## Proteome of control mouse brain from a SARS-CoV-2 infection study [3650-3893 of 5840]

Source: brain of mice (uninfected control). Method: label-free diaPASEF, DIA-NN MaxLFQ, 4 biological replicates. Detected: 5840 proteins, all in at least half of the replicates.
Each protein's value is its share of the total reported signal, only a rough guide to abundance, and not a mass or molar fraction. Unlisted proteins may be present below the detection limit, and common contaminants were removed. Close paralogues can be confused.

Extl2 (Exostosin-like 2): 26 ppm; Ddx42 (ATP-dependent RNA helicase DDX42): 26 ppm; Sf3a2 (Splicing factor 3A subunit 2): 26 ppm; Dolpp1 (Dolichyldiphosphatase 1): 26 ppm; Ppm1g (Protein phosphatase 1G): 26 ppm; Eci2 (Enoyl-CoA delta isomerase 2): 26 ppm; Snx17 (Sorting nexin-17): 26 ppm; F3 (Tissue factor): 26 ppm; Trappc10 (Trafficking protein particle complex subunit 10): 26 ppm; Sema4d (Semaphorin-4D): 26 ppm; Clstn3 (Calsyntenin-3): 26 ppm; Rwdd1 (RWD domain-containing protein 1): 26 ppm; Sqstm1 (Sequestosome-1): 26 ppm; Sdcbp (Syntenin-1): 26 ppm; Thtpa (Thiamine-triphosphatase): 26 ppm; Pank4 (4'-phosphopantetheine phosphatase): 26 ppm; Cavin1 (Caveolae-associated protein 1): 26 ppm; Jmy (Junction-mediating and -regulatory protein): 26 ppm; Rbm10 (RNA-binding protein 10): 26 ppm; Myl9 (Myosin regulatory light polypeptide 9): 26 ppm; Mrpl9 (Large ribosomal subunit protein bL9m): 26 ppm; Fxr2 (RNA-binding protein FXR2): 26 ppm; Jph3 (Junctophilin-3): 26 ppm; Chd5/Chd4 (Chromodomain-helicase-DNA-binding protein 5): 26 ppm; Smcr8 (Guanine nucleotide exchange protein SMCR8): 26 ppm; Retreg3 (Reticulophagy regulator 3): 26 ppm.
Lyplal1 (Lysophospholipase-like protein 1): 26 ppm; Mrps2 (Small ribosomal subunit protein uS2m): 26 ppm; Speg (Striated muscle-specific serine/threonine-protein kinase): 26 ppm; Yme1l1 (ATP-dependent zinc metalloprotease YME1L1): 26 ppm; Cox7a2l (Cytochrome c oxidase subunit 7A2-like, mitochondrial): 26 ppm; Snrk (SNF-related serine/threonine-protein kinase): 26 ppm; Vps41 (Vacuolar protein sorting-associated protein 41 homolog): 26 ppm; Shoc2 (Leucine-rich repeat protein SHOC-2): 26 ppm; Inpp5f (Phosphatidylinositide phosphatase SAC2): 26 ppm; Jagn1 (Protein jagunal homolog 1): 26 ppm; Rab22a (Ras-related protein Rab-22A): 26 ppm; Ttc19 (Tetratricopeptide repeat protein 19, mitochondrial): 26 ppm; Orai2 (Protein orai-2): 26 ppm; Arih1 (E3 ubiquitin-protein ligase ARIH1): 26 ppm; Ccdc88a (Girdin): 26 ppm; Cdh6 (Cadherin-6): 26 ppm; Dnal1 (Dynein axonemal light chain 1): 26 ppm; Snw1 (SNW domain-containing protein 1): 26 ppm; Snx32 (Sorting nexin-32): 26 ppm; Cpped1 (Serine/threonine-protein phosphatase CPPED1): 26 ppm; Rrbp1 (Ribosome-binding protein 1): 26 ppm; Emc7 (Endoplasmic reticulum membrane protein complex subunit 7): 26 ppm; Ttc9c (Tetratricopeptide repeat protein 9C): 26 ppm; Rtn4rl2 (Reticulon-4 receptor-like 2): 26 ppm; Cad (Multifunctional protein CAD): 26 ppm; Pyurf (Protein preY, mitochondrial): 26 ppm.
Hikeshi (Protein Hikeshi): 26 ppm; Diaph2 (Protein diaphanous homolog 2): 26 ppm; Tspan9 (Tetraspanin-9): 26 ppm; Ache (Acetylcholinesterase): 26 ppm; Arhgef25 (Rho guanine nucleotide exchange factor 25): 26 ppm; Gatm (Glycine amidinotransferase, mitochondrial): 26 ppm; Ctps2 (CTP synthase 2): 26 ppm; Cbx5 (Chromobox protein homolog 5): 26 ppm; Ube2h (Ubiquitin-conjugating enzyme E2 H): 26 ppm; Smim12 (Small integral membrane protein 12): 26 ppm; Asb6 (Ankyrin repeat and SOCS box protein 6): 26 ppm; Gemin5 (Gem-associated protein 5): 26 ppm; Lrrtm3 (Leucine-rich repeat transmembrane neuronal protein 3): 26 ppm; Papss1 (Bifunctional 3'-phosphoadenosine 5'-phosphosulfate synthase 1): 26 ppm; Alpl (Alkaline phosphatase, tissue-nonspecific isozyme): 26 ppm; Nup160 (Nuclear pore complex protein Nup160): 26 ppm; Plekhb1 (Pleckstrin homology domain-containing family B member 1): 26 ppm; Atl3 (Atlastin-3): 26 ppm; Ppp1r8 (Nuclear inhibitor of protein phosphatase 1): 26 ppm; Ncor2 (Nuclear receptor corepressor 2): 26 ppm; Mrps15 (Small ribosomal subunit protein uS15m): 26 ppm; Kcna6 (Potassium voltage-gated channel subfamily A member 6): 26 ppm; Uevld (Ubiquitin-conjugating enzyme E2 variant 3): 25 ppm; Ube2e2 (Ubiquitin-conjugating enzyme E2 E2): 25 ppm; Itpk1 (Inositol-tetrakisphosphate 1-kinase): 25 ppm; Plaat3 (Phospholipase A and acyltransferase 3): 25 ppm.
Kif14 (Kinesin-like protein KIF14): 25 ppm; Tyro3 (Tyrosine-protein kinase receptor TYRO3): 25 ppm; Cpne2 (Copine-2): 25 ppm; Col1a2 (Collagen alpha-2(I) chain): 25 ppm; Rgs12 (Regulator of G-protein signaling 12): 25 ppm; Dennd10 (DENN domain-containing protein 10): 25 ppm; Nub1 (NEDD8 ultimate buster 1): 25 ppm; Ddx46 (Probable ATP-dependent RNA helicase DDX46): 25 ppm; Lrfn3 (Leucine-rich repeat and fibronectin type-III domain-containing protein 3): 25 ppm; Ighm (Immunoglobulin heavy constant mu): 25 ppm; Fdx1 (Adrenodoxin, mitochondrial): 25 ppm; Ptpn1 (Tyrosine-protein phosphatase non-receptor type 1): 25 ppm; Rnf187 (E3 ubiquitin-protein ligase RNF187): 25 ppm; Cpsf7 (Cleavage and polyadenylation specificity factor subunit 7): 25 ppm; Nlrx1 (NLR family member X1): 25 ppm; Galt (Galactose-1-phosphate uridylyltransferase): 25 ppm; Ace (Angiotensin-converting enzyme): 25 ppm; Fam234a (Protein FAM234A): 25 ppm; Arhgap33 (Rho GTPase-activating protein 33): 25 ppm; Drap1 (Dr1-associated corepressor): 25 ppm; Map4k3 (Mitogen-activated protein kinase kinase kinase kinase 3): 25 ppm; Ilk (Scaffold protein ILK): 25 ppm; Eif2b2 (Translation initiation factor eIF2B subunit beta): 25 ppm; Isg15 (Ubiquitin-like protein ISG15): 25 ppm; Slc9a7 (Sodium/hydrogen exchanger 7): 25 ppm; Ccs (Copper chaperone for superoxide dismutase): 25 ppm.
Capn7 (Calpain-7): 25 ppm; Adgrb2 (Adhesion G protein-coupled receptor B2): 25 ppm; Wdr45 (WD repeat domain phosphoinositide-interacting protein 4): 25 ppm; Vps28 (Vacuolar protein sorting-associated protein 28 homolog): 25 ppm; Cbx3 (Chromobox protein homolog 3): 25 ppm; Ppp1r37 (Protein phosphatase 1 regulatory subunit 37): 25 ppm; Armcx3 (Armadillo repeat-containing X-linked protein 3): 25 ppm; Xkr4 (XK-related protein 4): 25 ppm; Map2k6 (Dual specificity mitogen-activated protein kinase kinase 6): 25 ppm; Wbp11 (WW domain-binding protein 11): 25 ppm; Rab33a (Ras-related protein Rab-33A): 25 ppm; Rap1b (Ras-related protein Rap-1b): 25 ppm; Tbc1d15 (TBC1 domain family member 15): 25 ppm; Clpx (ATP-dependent clpX-like chaperone, mitochondrial): 25 ppm; Mrps35 (Small ribosomal subunit protein mS35): 25 ppm; Mast1 (Microtubule-associated serine/threonine-protein kinase 1): 25 ppm; Tesc (Calcineurin B homologous protein 3): 25 ppm; Wdr24 (GATOR2 complex protein WDR24): 25 ppm; Syap1 (Synapse-associated protein 1): 25 ppm; Ube2q1 (Ubiquitin-conjugating enzyme E2 Q1): 25 ppm; Nek7 (Serine/threonine-protein kinase Nek7): 25 ppm; Rab8a (Ras-related protein Rab-8A): 25 ppm; Spon1 (Spondin-1): 25 ppm; C1qa (Complement C1q subcomponent subunit A): 25 ppm; Mrps7 (Small ribosomal subunit protein uS7m): 25 ppm; Ube3b (Ubiquitin-protein ligase E3B): 25 ppm.
Anpep (Aminopeptidase N): 25 ppm; Abhd17b (Alpha/beta hydrolase domain-containing protein 17B): 25 ppm; Amdhd2 (N-acetylglucosamine-6-phosphate deacetylase): 25 ppm; Nsdhl (Sterol-4-alpha-carboxylate 3-dehydrogenase, decarboxylating): 25 ppm; Prpf40a (Pre-mRNA-processing factor 40 homolog A): 25 ppm; Dyrk1a (Dual specificity tyrosine-phosphorylation-regulated kinase 1A): 25 ppm; Otulin (Ubiquitin thioesterase otulin): 25 ppm; Tubgcp2 (Gamma-tubulin complex component 2): 25 ppm; Nckap5l (Nck-associated protein 5-like): 25 ppm; Hmgb3 (High mobility group protein B3): 25 ppm; Tia1 (Cytotoxic granule associated RNA binding protein TIA1): 25 ppm; Plxnb2 (Plexin-B2): 25 ppm; Mrpl33 (Large ribosomal subunit protein bL33m): 25 ppm; Supt6h (Transcription elongation factor SPT6): 25 ppm; Cav1 (Caveolin-1): 25 ppm; Txnrd2 (Thioredoxin reductase 2, mitochondrial): 25 ppm; Sgsm1 (Small G protein signaling modulator 1): 25 ppm; Mia3 (Transport and Golgi organization protein 1 homolog): 25 ppm; Abcg2 (Broad substrate specificity ATP-binding cassette transporter ABCG2): 25 ppm; Atg4b (Cysteine protease ATG4B): 25 ppm; Gtf2f1 (General transcription factor IIF subunit 1): 24 ppm; Prrc1 (Protein PRRC1): 24 ppm; Adcy3 (Adenylate cyclase type 3): 24 ppm; Snrpb2 (U2 small nuclear ribonucleoprotein B''): 24 ppm; Eps15 (Epidermal growth factor receptor substrate 15): 24 ppm; Rp2 (Protein XRP2): 24 ppm.
Cnpy3 (Protein canopy homolog 3): 24 ppm; Cbl (E3 ubiquitin-protein ligase CBL): 24 ppm; Lsm3 (U6 snRNA-associated Sm-like protein LSm3): 24 ppm; Coq8a (Atypical kinase COQ8A, mitochondrial): 24 ppm; Rrm2b (Ribonucleoside-diphosphate reductase subunit M2 B): 24 ppm; Fads1 (Acyl-CoA (8-3)-desaturase): 24 ppm; Ubqln4 (Ubiquilin-4): 24 ppm; Sephs1 (Selenide, water dikinase 1): 24 ppm; Ppfia4 (Liprin-alpha 4): 24 ppm; Pir (Pirin): 24 ppm; Rhbdd2 (Rhomboid domain-containing protein 2): 24 ppm; Acad12 (Acyl-Coenzyme A dehydrogenase family, member 12): 24 ppm; Eif2b4 (Translation initiation factor eIF2B subunit delta): 24 ppm; Mrpl1 (Large ribosomal subunit protein uL1m): 24 ppm; Luzp1 (Leucine zipper protein 1): 24 ppm; Flrt2 (Leucine-rich repeat transmembrane protein FLRT2): 24 ppm; Mpv17l (Mpv17-like protein): 24 ppm; Gyg1 (Glycogenin-1): 24 ppm; Myo9a (Unconventional myosin-IXa): 24 ppm; Cmtr1 (Cap-specific mRNA (nucleoside-2'-O-)-methyltransferase 1): 24 ppm; Esyt1 (Extended synaptotagmin-1): 24 ppm; Egfr (Epidermal growth factor receptor): 24 ppm; Wwc1 (Protein KIBRA): 24 ppm; Ube4a (Ubiquitin conjugation factor E4 A): 24 ppm; Tm9sf4 (Transmembrane 9 superfamily member 4): 24 ppm; Pon2 (Serum paraoxonase/arylesterase 2): 24 ppm.
Sf3b6 (Splicing factor 3B subunit 6): 24 ppm; Rprd1a (Regulation of nuclear pre-mRNA domain-containing protein 1A): 24 ppm; Tpmt (Thiopurine S-methyltransferase): 24 ppm; Exd2 (Exonuclease 3'-5' domain-containing protein 2): 24 ppm; Hsd11b1 (11-beta-hydroxysteroid dehydrogenase 1): 24 ppm; Adhfe1 (Hydroxyacid-oxoacid transhydrogenase, mitochondrial): 24 ppm; Stk25 (Serine/threonine-protein kinase 25): 24 ppm; Col4a2 (Collagen alpha-2(IV) chain): 24 ppm; Maged1 (Melanoma-associated antigen D1): 24 ppm; Mrps6 (Small ribosomal subunit protein bS6m): 24 ppm; Dcun1d3 (DCN1-like protein 3): 24 ppm; Cryzl1 (Quinone oxidoreductase-like protein 1): 24 ppm; Mars2 (Methionine--tRNA ligase, mitochondrial): 24 ppm; Yes1 (Tyrosine-protein kinase Yes): 24 ppm; Map2k7 (Dual specificity mitogen-activated protein kinase kinase 7): 24 ppm; Abcb4/Abcb1a (Phosphatidylcholine translocator ABCB4): 24 ppm; Ctsz (Cathepsin Z): 24 ppm; Osbpl10 (Oxysterol-binding protein-related protein 10): 24 ppm; Grid1 (Glutamate receptor ionotropic, delta-1): 24 ppm; Bmpr2 (Bone morphogenetic protein receptor type-2): 24 ppm; Cldnd1 (Claudin domain-containing protein 1): 24 ppm; Garnl3 (GTPase-activating Rap/Ran-GAP domain-like protein 3): 24 ppm; Bltp3b (Bridge-like lipid transfer protein family member 3B): 24 ppm; Cpq (Carboxypeptidase Q): 24 ppm; Cstf1 (Cleavage stimulation factor subunit 1): 24 ppm; Sec16a (Protein transport protein Sec16A): 24 ppm.
Selenof (Selenoprotein F): 24 ppm; Q9CPS8 (Small membrane A-kinase anchor protein): 24 ppm; Strbp (Spermatid perinuclear RNA-binding protein): 24 ppm; Itih2 (Inter-alpha-trypsin inhibitor heavy chain H2): 24 ppm; Grik2 (Glutamate receptor ionotropic, kainate 2): 24 ppm; Atg5 (Autophagy protein 5): 24 ppm; Dennd11 (DENN domain-containing protein 11): 24 ppm; Dnajc7 (DnaJ homolog subfamily C member 7): 24 ppm; Pak4 (Serine/threonine-protein kinase PAK 4): 24 ppm; Pcdh19 (Protocadherin-19): 24 ppm; Shfl (Shiftless antiviral inhibitor of ribosomal frameshifting protein homolog): 24 ppm; Shisa9 (Protein shisa-9): 24 ppm; Rlbp1 (Retinaldehyde-binding protein 1): 24 ppm; Dnajc27 (DnaJ homolog subfamily C member 27): 24 ppm; Mpdz (Multiple PDZ domain protein): 24 ppm; Mlst8 (Target of rapamycin complex subunit LST8): 24 ppm; Coro6 (Coronin-6): 24 ppm; Cspg4 (Chondroitin sulfate proteoglycan 4): 24 ppm; Mia2 (Melanoma inhibitory activity protein 2): 24 ppm; Fbxo21 (F-box only protein 21): 23 ppm; Pdlim1 (PDZ and LIM domain protein 1): 23 ppm; Ostf1 (Osteoclast-stimulating factor 1): 23 ppm; Setdb1 (Histone-lysine N-methyltransferase SETDB1): 23 ppm; Trappc11 (Trafficking protein particle complex subunit 11): 23 ppm; Rbm42 (RNA-binding protein 42): 23 ppm; Dock10 (Dedicator of cytokinesis protein 10): 23 ppm.
Ptcd2 (Pentatricopeptide repeat-containing protein 2, mitochondrial): 23 ppm; Copz1 (Coatomer subunit zeta-1): 23 ppm; Cdc40 (Pre-mRNA-processing factor 17): 23 ppm; Kdsr (3-ketodihydrosphingosine reductase): 23 ppm; Smpd4 (Sphingomyelin phosphodiesterase 4): 23 ppm; Q9CYS6 (Uncharacterized protein C2orf72 homolog): 23 ppm; Sntb1 (Beta-1-syntrophin): 23 ppm; Tmem132a (Transmembrane protein 132A): 23 ppm; Ptgds (Prostaglandin-H2 D-isomerase): 23 ppm; Ppp1r12b (Protein phosphatase 1 regulatory subunit 12B): 23 ppm.